Title: Bacillus subtilis ymcA (Uncharacterized protein YmcA) [O31779]

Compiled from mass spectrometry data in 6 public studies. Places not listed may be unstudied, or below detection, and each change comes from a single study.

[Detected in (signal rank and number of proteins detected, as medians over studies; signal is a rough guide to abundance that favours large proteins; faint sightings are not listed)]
• cultured cells [rank 670 of 1700 (4 studies, 360 to 1000)]
• pellicle biofilm [rank 900 of 2500 (1 study)]

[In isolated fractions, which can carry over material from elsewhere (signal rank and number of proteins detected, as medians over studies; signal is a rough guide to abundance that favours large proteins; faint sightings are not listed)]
• cultured cells, soluble fraction [rank 480 of 1700 (1 study)]

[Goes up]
• cytosolic fraction of Bacillus subtilis 168 carrying pRAG3::isaA grown in LB medium | subtilin-induced IsaA production (2 h) vs non-induced | quantified only in IsaA induced (n=3)
• Bacillus subtilis PY79 wild-type cells | 3% ethanol (60 min) vs untreated | 2x (n=3)
• Bacillus subtilis PY79 cells with clean deletion of rsbRA-rsbS and all other stressosome components | 3% ethanol (60 min) vs untreated, in stressosome deletion strain | 2x (n=3)
• Bacillus subtilis PY79 cells with stop codons in rsbRA and rsbS and deletion of other stressosome components | 3% ethanol (60 min) vs untreated, in rsbRA/rsbS stop-codon strain | 2.5x (n=3)
• Bacillus subtilis 168 cells grown in LB | transition phase vs late exponential phase, wild type | 2.1x (n=4)
• Bacillus subtilis 168 cells grown in LB | transition phase vs late exponential phase, (p)ppGpp0 mutant | 2.1x (n=4)

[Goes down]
• Bacillus subtilis cultures grown in LB medium at 37 °C | ymcA deletion vs wild type, before heat shock | quantified only in WT 0 min (n=3)
• Bacillus subtilis cultures grown in LB medium at 37 °C | ymcA deletion vs wild type, 60 min after shift to 54 °C | quantified only in WT 60 min (n=3)
• Bacillus subtilis 168 cells grown in LB | ymcA deletion vs wild type, late exponential phase | quantified only in WT late exp. (n=4)
• Bacillus subtilis 168 cells grown in LB | ymcA deletion vs (p)ppGpp0 parent, late exponential phase | quantified only in ppGpp0 late exp. (n=4)